Title: Tbp-1 26S proteasome regulatory complex subunit p50 in Drosophila melanogaster

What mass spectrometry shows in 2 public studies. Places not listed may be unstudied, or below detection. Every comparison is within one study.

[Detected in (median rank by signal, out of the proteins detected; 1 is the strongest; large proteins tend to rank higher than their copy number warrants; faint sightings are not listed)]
- whole body	no. 400 of 3100 (1 study)
- female reproductive tract	no. 930 of 1700 (1 study)
- male accessory gland	no. 910 of 1600 (1 study)